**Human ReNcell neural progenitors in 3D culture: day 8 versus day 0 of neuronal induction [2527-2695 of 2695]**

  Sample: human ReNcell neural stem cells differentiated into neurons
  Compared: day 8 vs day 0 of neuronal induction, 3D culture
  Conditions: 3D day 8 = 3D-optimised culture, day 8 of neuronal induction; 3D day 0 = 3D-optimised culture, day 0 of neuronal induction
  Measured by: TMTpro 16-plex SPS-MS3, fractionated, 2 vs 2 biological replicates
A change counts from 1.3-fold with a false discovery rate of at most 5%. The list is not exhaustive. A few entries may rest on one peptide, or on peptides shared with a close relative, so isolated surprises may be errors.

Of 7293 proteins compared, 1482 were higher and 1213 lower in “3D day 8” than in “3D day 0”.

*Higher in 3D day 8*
ME2 (NAD-dependent malic enzyme, mitochondrial): 1.4×; RHOT1 (Mitochondrial Rho GTPase 1): 1.4×; FBXL8 (F-box/LRR-repeat protein 8): 1.4×; PPP1R21 (Protein phosphatase 1 regulatory subunit 21): 1.4×; VPS18 (Vacuolar protein sorting-associated protein 18 homolog): 1.4×; FCSK (L-fucose kinase): 1.4×; ITGB5 (Integrin beta-5): 1.4×; ABCD4 (Lysosomal cobalamin transporter ABCD4): 1.4×; ARL6IP1 (ADP-ribosylation factor-like protein 6-interacting protein 1): 1.4×; AUH (Methylglutaconyl-CoA hydratase, mitochondrial): 1.4×; MTX1 (Metaxin-1): 1.4×; TRAPPC12 (Trafficking protein particle complex subunit 12): 1.4×; ASMTL (Probable bifunctional dTTP/UTP pyrophosphatase/methyltransferase protein): 1.4×; DARS2 (Aspartate--tRNA ligase, mitochondrial): 1.4×; SGPL1 (Sphingosine-1-phosphate lyase 1): 1.4×; PIK3C2A (Phosphatidylinositol 4-phosphate 3-kinase C2 domain-containing subunit alpha): 1.4×; RO60 (RNA-binding protein RO60): 1.4×; KIF13B (Kinesin-like protein KIF13B): 1.4×; MAP1A (Microtubule-associated protein 1A): 1.4×.
MLYCD (Malonyl-CoA decarboxylase, mitochondrial): 1.4×; GSTCD (Glutathione S-transferase C-terminal domain-containing protein): 1.4×; TAOK1 (Serine/threonine-protein kinase TAO1): 1.4×; BTN2A1 (Butyrophilin subfamily 2 member A1): 1.4×; HTD2 (Hydroxyacyl-thioester dehydratase type 2, mitochondrial): 1.4×; RAPGEF1 (Rap guanine nucleotide exchange factor 1): 1.4×; ATP5PO (ATP synthase peripheral stalk subunit OSCP, mitochondrial): 1.4×; AP4S1 (AP-4 complex subunit sigma-1): 1.4×; SLC9B2 (Sodium/hydrogen exchanger 9B2): 1.4×; FARP2 (FERM, ARHGEF and pleckstrin domain-containing protein 2): 1.4×; PDHX (Pyruvate dehydrogenase protein X component, mitochondrial): 1.4×; NCKAP1 (Nck-associated protein 1): 1.4×; TRAPPC13 (Trafficking protein particle complex subunit 13): 1.4×; MFN2 (Mitofusin-2): 1.4×; TMEM222 (Transmembrane protein 222): 1.4×; MAP1S (Microtubule-associated protein 1S): 1.4×; PTGR3 (Prostaglandin reductase 3): 1.4×; PREB (Guanine nucleotide-exchange factor SEC12): 1.4×; RND2 (Rho-related GTP-binding protein RhoN): 1.4×.
RGS12 (Regulator of G-protein signaling 12): 1.4×; TMCC1 (Transmembrane and coiled-coil domains protein 1): 1.4×; SLC25A12 (Electrogenic aspartate/glutamate antiporter SLC25A12, mitochondrial): 1.4×; SERAC1 (Protein SERAC1): 1.4×; TMED1 (Transmembrane emp24 domain-containing protein 1): 1.4×; PARP16 (Protein mono-ADP-ribosyltransferase PARP16): 1.4×; PRKRA (Interferon-inducible double-stranded RNA-dependent protein kinase activator A): 1.4×; C8orf82 (UPF0598 protein C8orf82): 1.4×; MBD1 (Methyl-CpG-binding domain protein 1): 1.4×; MFSD10 (Major facilitator superfamily domain-containing protein 10): 1.4×; TYRO3 (Tyrosine-protein kinase receptor TYRO3): 1.4×; ATP13A1 (Endoplasmic reticulum transmembrane helix translocase): 1.4×; ERAP1 (Endoplasmic reticulum aminopeptidase 1): 1.4×; NFKBIL1 (NF-kappa-B inhibitor-like protein 1): 1.4×; TRIM4 (E3 ubiquitin-protein ligase TRIM4): 1.4×; SCAI (Protein SCAI): 1.4×; UBXN6 (UBX domain-containing protein 6): 1.4×; MPP1 (55 kDa erythrocyte membrane protein): 1.4×; APBA2 (Amyloid-beta A4 precursor protein-binding family A member 2): 1.4×.
COMMD3 (COMM domain-containing protein 3): 1.4×; WDR35 (WD repeat-containing protein 35): 1.4×; EXOC4 (Exocyst complex component 4): 1.4×; EXD2 (Exonuclease 3'-5' domain-containing protein 2): 1.4×; MOCS3 (Adenylyltransferase and sulfurtransferase MOCS3): 1.4×; ZNF292 (Zinc finger protein 292): 1.4×; SRCAP (Helicase SRCAP): 1.4×; C2CD5 (C2 domain-containing protein 5): 1.4×; SYNE1 (Nesprin-1): 1.4×; IFT122 (Intraflagellar transport protein 122 homolog): 1.4×; ABCC10 (ATP-binding cassette sub-family C member 10): 1.4×; TMEM184B (Transmembrane protein 184B): 1.4×; ATG2A (Autophagy-related protein 2 homolog A): 1.4×; HS1BP3 (HCLS1-binding protein 3): 1.4×; EMC1 (ER membrane protein complex subunit 1): 1.4×; SLC7A5 (Large neutral amino acids transporter small subunit 1): 1.4×; GNAI3 (Guanine nucleotide-binding protein G(i) subunit alpha-3): 1.4×; WASHC4 (WASH complex subunit 4): 1.4×; ARL15 (ADP-ribosylation factor-like protein 15): 1.4×.
ATAD1 (Outer mitochondrial transmembrane helix translocase): 1.4×; GNPTG (N-acetylglucosamine-1-phosphotransferase subunit gamma): 1.4×; CARD8 (Caspase recruitment domain-containing protein 8): 1.4×; KIAA0232 (Uncharacterized protein KIAA0232): 1.4×; NSF (Vesicle-fusing ATPase): 1.3×; ETHE1 (Persulfide dioxygenase ETHE1, mitochondrial): 1.3×; GNPAT (Dihydroxyacetone phosphate acyltransferase): 1.3×; FAT1 (Protocadherin Fat 1): 1.3×; IRAK4 (Interleukin-1 receptor-associated kinase 4): 1.3×; SPAST (Spastin): 1.3×; HIBCH (3-hydroxyisobutyryl-CoA hydrolase, mitochondrial): 1.3×; RASA1 (Ras GTPase-activating protein 1): 1.3×; DAD1 (Dolichyl-diphosphooligosaccharide--protein glycosyltransferase subunit DAD1): 1.3×; GGPS1 (Geranylgeranyl pyrophosphate synthase): 1.3×; TMEM263 (Transmembrane protein 263): 1.3×; EXOC3 (Exocyst complex component 3): 1.3×; CIAO2A (Cytosolic iron-sulfur assembly component 2A): 1.3×; NT5C2 (Cytosolic purine 5'-nucleotidase): 1.3×; FLCN (Folliculin): 1.3×.
SKIC2 (Superkiller complex protein 2): 1.3×; EFR3A (Protein EFR3 homolog A): 1.3×; GNG12 (Guanine nucleotide-binding protein G(I)/G(S)/G(O) subunit gamma-12): 1.3×; BCAS3 (BCAS3 microtubule associated cell migration factor): 1.3×; ATAD3A (ATPase family AAA domain-containing protein 3A): 1.3×; COMMD5 (COMM domain-containing protein 5): 1.3×; OS9 (Protein OS-9): 1.3×; MACROH2A1 (Core histone macro-H2A.1): 1.3×; DLAT (Dihydrolipoyllysine-residue acetyltransferase component of pyruvate dehydrogenase complex, mitochondrial): 1.3×; UFSP2 (Ufm1-specific protease 2): 1.3×; CEP97 (Centrosomal protein of 97 kDa): 1.3×; ADAM10 (Disintegrin and metalloproteinase domain-containing protein 10): 1.3×; ECI1 (Enoyl-CoA delta isomerase 1, mitochondrial): 1.3×; MAPKBP1 (Mitogen-activated protein kinase-binding protein 1): 1.3×; MT-ATP6 (ATP synthase F(0) complex subunit a): 1.3×; DOCK10 (Dedicator of cytokinesis protein 10): 1.3×; ANXA5 (Annexin A5): 1.3×; CHKA (Choline kinase alpha): 1.3×; TIAM1 (Rho guanine nucleotide exchange factor TIAM1): 1.3×.
ATG7 (Ubiquitin-like modifier-activating enzyme ATG7): 1.3×; STAM2 (Signal transducing adapter molecule 2): 1.3×; FHOD3 (FH1/FH2 domain-containing protein 3): 1.3×; FHIP2A (FHF complex subunit HOOK interacting protein 2A): 1.3×; AXL (Tyrosine-protein kinase receptor UFO): 1.3×; ALS2 (Alsin): 1.3×; PHB2 (Prohibitin-2): 1.3×; DVL2 (Segment polarity protein dishevelled homolog DVL-2): 1.3×; CDH4 (Cadherin-4): 1.3×; DOP1B (Protein DOP1B): 1.3×; PACS1 (Phosphofurin acidic cluster sorting protein 1): 1.3×; HDHD3 (Haloacid dehalogenase-like hydrolase domain-containing protein 3): 1.3×; LASP1 (LIM and SH3 domain protein 1): 1.3×; VDAC3 (Non-selective voltage-gated ion channel VDAC3): 1.3×; ZEB2 (Zinc finger E-box-binding homeobox 2): 1.3×; SAR1A (Small COPII coat GTPase SAR1A): 1.3×; SKIC3 (Superkiller complex protein 3): 1.3×; IQGAP3 (Ras GTPase-activating-like protein IQGAP3): 1.3×; PIK3CB (Phosphatidylinositol 4,5-bisphosphate 3-kinase catalytic subunit beta isoform): 1.3×.
CROCC (Rootletin): 1.3×; EEFSEC (Selenocysteine-specific elongation factor): 1.3×; DNM2 (Dynamin-2): 1.3×; FLOT2 (Flotillin-2): 1.3×; FH (Fumarate hydratase, mitochondrial): 1.3×; PPA2 (Inorganic pyrophosphatase 2, mitochondrial): 1.3×; STAU2 (Double-stranded RNA-binding protein Staufen homolog 2): 1.3×; HSDL1 (Inactive hydroxysteroid dehydrogenase-like protein 1): 1.3×; SOS1 (Son of sevenless homolog 1): 1.3×; MAPK11 (Mitogen-activated protein kinase 11): 1.3×; ARL3 (ADP-ribosylation factor-like protein 3): 1.3×; NKIRAS2 (NF-kappa-B inhibitor-interacting Ras-like protein 2): 1.3×; LYN (Tyrosine-protein kinase Lyn): 1.3×; THNSL1 (Threonine synthase-like 1): 1.3×; PEX14 (Peroxisomal membrane protein PEX14): 1.3×; VPS39 (Vam6/Vps39-like protein): 1.3×; ATP1A1 (Sodium/potassium-transporting ATPase subunit alpha-1): 1.3×; CALU (Calumenin): 1.3×; CAVIN1 (Caveolae-associated protein 1): 1.3×.
ABHD11 (sn-1-specific diacylglycerol lipase ABHD11): 1.3×; GPX1 (Glutathione peroxidase 1): 1.3×; CUL9 (Cullin-9): 1.3×; MPDZ (Multiple PDZ domain protein): 1.3×; UBA6 (Ubiquitin-like modifier-activating enzyme 6): 1.3×; POFUT1 (GDP-fucose protein O-fucosyltransferase 1): 1.3×; SLC25A3 (Solute carrier family 25 member 3): 1.3×; PRKD3 (Serine/threonine-protein kinase D3): 1.3×; SPTBN1 (Spectrin beta chain, non-erythrocytic 1): 1.3×; FRMD4A (FERM domain-containing protein 4A): 1.3×; STK38L (Serine/threonine-protein kinase 38-like): 1.3×; CTSA (Lysosomal protective protein): 1.3×; PIBF1 (Progesterone-induced-blocking factor 1): 1.3×; ABHD12 (Lysophosphatidylserine lipase ABHD12): 1.3×; KIF2A (Kinesin-like protein KIF2A): 1.3×; TRAPPC9 (Trafficking protein particle complex subunit 9): 1.3×; PMPCB (Mitochondrial-processing peptidase subunit beta): 1.3×.